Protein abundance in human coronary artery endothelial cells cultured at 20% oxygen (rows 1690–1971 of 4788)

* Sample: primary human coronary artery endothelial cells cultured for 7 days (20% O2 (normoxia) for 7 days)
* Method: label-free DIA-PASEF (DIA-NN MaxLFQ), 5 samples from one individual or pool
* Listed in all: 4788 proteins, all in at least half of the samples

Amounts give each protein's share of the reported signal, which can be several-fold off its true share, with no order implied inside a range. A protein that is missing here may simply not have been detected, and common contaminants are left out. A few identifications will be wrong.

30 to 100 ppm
symbol	description
AAK1	AP2-associated protein kinase 1
ABCD3	ATP-binding cassette sub-family D member 3
ADAM15	Disintegrin and metalloproteinase domain-containing protein 15
ADAM9	Disintegrin and metalloproteinase domain-containing protein 9
ADGRL4	Adhesion G protein-coupled receptor L4
ADI1	Acireductone dioxygenase
ADISSP	Adipose-secreted signaling protein
AGK	Acylglycerol kinase, mitochondrial
AGPS	Alkyldihydroxyacetonephosphate synthase, peroxisomal
AKT1	RAC-alpha serine/threonine-protein kinase
ALCAM	CD166 antigen
AMPD2	AMP deaminase 2
ANP32E	Acidic leucine-rich nuclear phosphoprotein 32 family member E
APOBEC3C	DNA dC->dU-editing enzyme APOBEC-3C
ARFGAP2	ADP-ribosylation factor GTPase-activating protein 2
ARGLU1	Arginine and glutamate-rich protein 1
ARHGAP17	Rho GTPase-activating protein 17
ARHGEF2	Rho guanine nucleotide exchange factor 2
ARHGEF7	Rho guanine nucleotide exchange factor 7
ASL	Argininosuccinate lyase
ASMTL	Probable bifunctional dTTP/UTP pyrophosphatase/methyltransferase protein
ATAD3A	ATPase family AAA domain-containing protein 3A
ATAD3B/ATAD3A	ATPase family AAA domain-containing protein 3B
ATG4B	Cysteine protease ATG4B
ATG7	Ubiquitin-like modifier-activating enzyme ATG7
ATP6V1C1	V-type proton ATPase subunit C 1
BAG3	BAG family molecular chaperone regulator 3
BAG6	Large proline-rich protein BAG6
BCAP29	B-cell receptor-associated protein 29
BCL2L1	Bcl-2-like protein 1
BCL2L13	Bcl-2-like protein 13
BCR	Breakpoint cluster region protein
BET1	BET1 homolog
BMX	Cytoplasmic tyrosine-protein kinase BMX
BRIX1	Ribosome biogenesis protein BRX1 homolog
BTF3L4	Transcription factor BTF3 homolog 4
CBFB	Core-binding factor subunit beta
CD63	CD63 antigen
CEPT1	Choline/ethanolaminephosphotransferase 1
CGNL1	Cingulin-like protein 1
CHMP1B	Charged multivesicular body protein 1b
CHMP3	Charged multivesicular body protein 3
CHMP4B	Charged multivesicular body protein 4b
CHORDC1	Cysteine and histidine-rich domain-containing protein 1
CKAP5	Cytoskeleton-associated protein 5
CLINT1	Clathrin interactor 1
CLPP	ATP-dependent Clp protease proteolytic subunit, mitochondrial
CNBP	CCHC-type zinc finger nucleic acid binding protein
CNRIP1	CB1 cannabinoid receptor-interacting protein 1
COL8A1	Collagen alpha-1(VIII) chain
COPG2	Coatomer subunit gamma-2
CPD	Carboxypeptidase D
CRYL1	Lambda-crystallin homolog
CSTF1	Cleavage stimulation factor subunit 1
CTBP1	C-terminal-binding protein 1
CYB5R1	NADH-cytochrome b5 reductase 1
CYRIB	CYFIP-related Rac1 interactor B
DCTD	Deoxycytidylate deaminase
DCTN4	Dynactin subunit 4
DDRGK1	DDRGK domain-containing protein 1
DECR2	Peroxisomal 2,4-dienoyl-CoA reductase [(3E)-enoyl-CoA-producing]
DGKA	Diacylglycerol kinase alpha
DHRS4	Dehydrogenase/reductase SDR family member 4
DIABLO	Diablo IAP-binding mitochondrial protein
DIS3	Exosome complex exonuclease RRP44
DNAJB1	DnaJ homolog subfamily B member 1
DNAJC13	DnaJ homolog subfamily C member 13
DUSP23	Dual specificity protein phosphatase 23
DYNLL1	Dynein light chain 1, cytoplasmic
ECI1	Enoyl-CoA delta isomerase 1, mitochondrial
ECI2	Enoyl-CoA delta isomerase 2
EIF2AK2	Interferon-induced, double-stranded RNA-activated protein kinase
EIF2B3	Translation initiation factor eIF2B subunit gamma
EIF2B5	Translation initiation factor eIF2B subunit epsilon
EML1	Echinoderm microtubule-associated protein-like 1
ENSA	Alpha-endosulfine
ENY2	Transcription and mRNA export factor ENY2
EPB41L2	Band 4.1-like protein 2
ESYT2	Extended synaptotagmin-2
EXOC5	Exocyst complex component 5
EXOC7	Exocyst complex component 7
EXOSC4	Exosome complex component RRP41
FAM98A	Protein FAM98A
FCGRT	IgG receptor FcRn large subunit p51
FKBP7	Peptidyl-prolyl cis-trans isomerase FKBP7
FKBP8	Peptidyl-prolyl cis-trans isomerase FKBP8
FTH1	Ferritin heavy chain
GCDH	Glutaryl-CoA dehydrogenase, mitochondrial
GFM1	Elongation factor G, mitochondrial
GFPT1	Glutamine--fructose-6-phosphate aminotransferase [isomerizing] 1
GGH	Gamma-glutamyl hydrolase
GIMAP8	GTPase IMAP family member 8
GIT1	ARF GTPase-activating protein GIT1
GM2A	Ganglioside GM2 activator
GNG5	Guanine nucleotide-binding protein G(I)/G(S)/G(O) subunit gamma-5
GNPDA1	Glucosamine-6-phosphate deaminase 1
GOT1	Aspartate aminotransferase, cytoplasmic
GRSF1	G-rich sequence factor 1
GSDMD	Gasdermin-D
GYS1	Glycogen [starch] synthase, muscle
HDAC2	Histone deacetylase 2
HDGFL2	Hepatoma-derived growth factor-related protein 2
HNRNPLL	Heterogeneous nuclear ribonucleoprotein L-like
IDE	Insulin-degrading enzyme
IDH3A	Isocitrate dehydrogenase [NAD] subunit alpha, mitochondrial
IGFBP7	Insulin-like growth factor-binding protein 7
IKBKG	NF-kappa-B essential modulator
IMPA1	Inositol monophosphatase 1
ITGB3	Integrin beta-3
ITGB5	Integrin beta-5
IVD	Isovaleryl-CoA dehydrogenase, mitochondrial
JAK1	Tyrosine-protein kinase JAK1
JAM3	Junctional adhesion molecule C
KPNA1	Importin subunit alpha-5
KPNA6	Importin subunit alpha-7
L3HYPDH	Trans-3-hydroxy-L-proline dehydratase
LAMTOR4	Ragulator complex protein LAMTOR4
LRRFIP1	Leucine-rich repeat flightless-interacting protein 1
LUC7L3	Luc7-like protein 3
LZIC	Protein LZIC
MAVS	Mitochondrial antiviral-signaling protein
MCM3	DNA replication licensing factor MCM3
MCM7	DNA replication licensing factor MCM7
ME1	NADP-dependent malic enzyme
MESD	LRP chaperone MESD
MLEC	Malectin
MOB4	MOB-like protein phocein
MRPL11	Large ribosomal subunit protein uL11m
MRPL17	Large ribosomal subunit protein bL17m
MRPL24	Large ribosomal subunit protein uL24m
MRPL38	Large ribosomal subunit protein mL38
MRPL45	Large ribosomal subunit protein mL45
MRPL47	Large ribosomal subunit protein uL29m
MRPS18A	Large ribosomal subunit protein mL66
MRPS26	Small ribosomal subunit protein mS26
MRPS31	Small ribosomal subunit protein mS31
MTA2	Metastasis-associated protein MTA2
MTREX	Exosome RNA helicase MTR4
MYCBP	c-Myc-binding protein
MYCT1	Myc target protein 1
MYO9B	Unconventional myosin-IXb
NAGA	Alpha-N-acetylgalactosaminidase
NDUFA5	NADH dehydrogenase [ubiquinone] 1 alpha subcomplex subunit 5
NDUFA7	NADH dehydrogenase [ubiquinone] 1 alpha subcomplex subunit 7
NDUFB6	NADH dehydrogenase [ubiquinone] 1 beta subcomplex subunit 6
NDUFS4	NADH dehydrogenase [ubiquinone] iron-sulfur protein 4, mitochondrial
NDUFS7	NADH dehydrogenase [ubiquinone] iron-sulfur protein 7, mitochondrial
NECTIN2	Nectin-2
NEK7	Serine/threonine-protein kinase Nek7
NEU1	Sialidase-1
NIPSNAP3A	Protein NipSnap homolog 3A
NOP10	H/ACA ribonucleoprotein complex subunit 3
NSUN2	RNA cytosine C(5)-methyltransferase NSUN2
NTMT1	N-terminal Xaa-Pro-Lys N-methyltransferase 1
NUBP2	Cytosolic Fe-S cluster assembly factor NUBP2
NUDT2	Bis(5'-nucleosyl)-tetraphosphatase [asymmetrical]
NUMA1	Nuclear mitotic apparatus protein 1
OTUD6B	Deubiquitinase OTUD6B
OXCT1	Succinyl-CoA:3-ketoacid coenzyme A transferase 1, mitochondrial
P3H4	Endoplasmic reticulum protein SC65
P4HA1	Prolyl 4-hydroxylase subunit alpha-1
PAFAH1B3	Platelet-activating factor acetylhydrolase IB subunit alpha1
PAIP1	Polyadenylate-binding protein-interacting protein 1
PARP4	Protein mono-ADP-ribosyltransferase PARP4
PCYT1A	Choline-phosphate cytidylyltransferase A
PDCL	Phosducin-like protein
PDE12	2',5'-phosphodiesterase 12
PDLIM3	PDZ and LIM domain protein 3
PDXK	Pyridoxal kinase
PES1	Pescadillo homolog
PIN1	Peptidyl-prolyl cis-trans isomerase NIMA-interacting 1
PLAUR	Urokinase plasminogen activator surface receptor
PLBD2	Putative phospholipase B-like 2
PLCB3	1-phosphatidylinositol 4,5-bisphosphate phosphodiesterase beta-3
PMPCA	Mitochondrial-processing peptidase subunit alpha
PNN	Pinin
PNPT1	Polyribonucleotide nucleotidyltransferase 1, mitochondrial
POLR1C	DNA-directed RNA polymerases I and III subunit RPAC1
POR	NADPH--cytochrome P450 reductase
PPFIBP1	Liprin-beta-1
PPIH	Peptidyl-prolyl cis-trans isomerase H
PPP1R12A	Protein phosphatase 1 regulatory subunit 12A
PPP1R21	Protein phosphatase 1 regulatory subunit 21
PPP3R1	Calcineurin subunit B type 1
PPP4C	Serine/threonine-protein phosphatase 4 catalytic subunit
PPP4R1	Serine/threonine-protein phosphatase 4 regulatory subunit 1
PRPF31	U4/U6 small nuclear ribonucleoprotein Prp31
PRPF40A	Pre-mRNA-processing factor 40 homolog A
PRRC2C	Protein PRRC2C
PSMB8	Proteasome subunit beta type-8
PSMD10	26S proteasome non-ATPase regulatory subunit 10
PSMG1	Proteasome assembly chaperone 1
PSMG4	Proteasome assembly chaperone 4
PTPN11	Tyrosine-protein phosphatase non-receptor type 11
QDPR	Dihydropteridine reductase
QTRT1	Queuine tRNA-ribosyltransferase catalytic subunit 1
RAB32	Ras-related protein Rab-32
RAB5A	Ras-related protein Rab-5A
RAB5B	Ras-related protein Rab-5B
RAB8A	Ras-related protein Rab-8A
RABGGTA	Geranylgeranyl transferase type-2 subunit alpha
RAD23A	UV excision repair protein RAD23 homolog A
RAE1	mRNA export factor RAE1
RANBP2	E3 SUMO-protein ligase RanBP2
RAPH1	Ras-associated and pleckstrin homology domains-containing protein 1
RBM12	RNA-binding protein 12
RBM17	Splicing factor 45
RDH14	Retinol dehydrogenase 14
RELA	Transcription factor p65
RETSAT	All-trans-retinol 13,14-reductase
RHEB	GTP-binding protein Rheb
RHOB	Rho-related GTP-binding protein RhoB
RIC8A	Chaperone Ric-8A
RPF2	Ribosome production factor 2 homolog
RRAS2	Ras-related protein R-Ras2
RRS1	Ribosome biogenesis regulatory protein homolog
SAFB2	Scaffold attachment factor B2
SAMM50	Sorting and assembly machinery component 50 homolog
SAR1B	Small COPII coat GTPase SAR1B
SCAMP3	Secretory carrier-associated membrane protein 3
SCCPDH	Saccharopine dehydrogenase-like oxidoreductase
SCFD1	Sec1 family domain-containing protein 1
SCO1	Protein SCO1 homolog, mitochondrial
SEC23B	Protein transport protein Sec23B
SEPHS1	Selenide, water dikinase 1
SERF2	Small EDRK-rich factor 2
SIPA1	Signal-induced proliferation-associated protein 1
SKIC2	Superkiller complex protein 2
SKIC8	Superkiller complex protein 8
SMC3	Structural maintenance of chromosomes protein 3
SMN1	Survival motor neuron protein
SNRNP40	U5 small nuclear ribonucleoprotein 40 kDa protein
SNX1	Sorting nexin-1
SNX2	Sorting nexin-2
SORD	Sorbitol dehydrogenase
SPR	Sepiapterin reductase
SQOR	Sulfide:quinone oxidoreductase, mitochondrial
SRSF4	Serine/arginine-rich splicing factor 4
STING1	Stimulator of interferon genes protein
STK24	Serine/threonine-protein kinase 24
STT3B	Dolichyl-diphosphooligosaccharide--protein glycosyltransferase subunit STT3B
SULT1A3/SULT1A4	Sulfotransferase 1A3
SUN2	SUN domain-containing protein 2
SYNGR2	Synaptogyrin-2
TIA1	Cytotoxic granule associated RNA binding protein TIA1
TIE1	Tyrosine-protein kinase receptor Tie-1
TIMM44	Mitochondrial import inner membrane translocase subunit TIM44
TM9SF4	Transmembrane 9 superfamily member 4
TMEM167A	Protein kish-A
TMEM214	Transmembrane protein 214
TNFAIP8L3	Tumor necrosis factor alpha-induced protein 8-like protein 3
TOMM20	Mitochondrial import receptor subunit TOM20 homolog
TOP2B	DNA topoisomerase 2-beta
TPP2	Tripeptidyl-peptidase 2
TRAPPC3	Trafficking protein particle complex subunit 3
TRIM25	E3 ubiquitin/ISG15 ligase TRIM25
TRIP10	Cdc42-interacting protein 4
TRMT10C	tRNA methyltransferase 10 homolog C
TRMT112	Multifunctional methyltransferase subunit TRM112-like protein
TSG101	Tumor susceptibility gene 101 protein
TTLL12	Tubulin--tyrosine ligase-like protein 12
TWF1	Twinfilin-1
TXLNA	Alpha-taxilin
U2SURP	U2 snRNP-associated SURP motif-containing protein
UBLCP1	Ubiquitin-like domain-containing CTD phosphatase 1
UBR4	E3 ubiquitin-protein ligase UBR4
UFL1	E3 UFM1-protein ligase 1
UMPS	Uridine 5'-monophosphate synthase
UQCR10	Cytochrome b-c1 complex subunit 9
UQCRB	Cytochrome b-c1 complex subunit 7
USP7	Ubiquitin carboxyl-terminal hydrolase 7
UTRN	Utrophin
VAMP3	Vesicle-associated membrane protein 3
VPS4A	Vacuolar protein sorting-associated protein 4A
VPS4B	Vacuolar protein sorting-associated protein 4B
WASF2	Actin-binding protein WASF2
WDFY1	WD repeat and FYVE domain-containing protein 1
WDR36	WD repeat-containing protein 36
XPOT	Exportin-T
XRN2	5'-3' exoribonuclease 2
ZC3H15	Zinc finger CCCH domain-containing protein 15
ZRANB2	Zinc finger Ran-binding domain-containing protein 2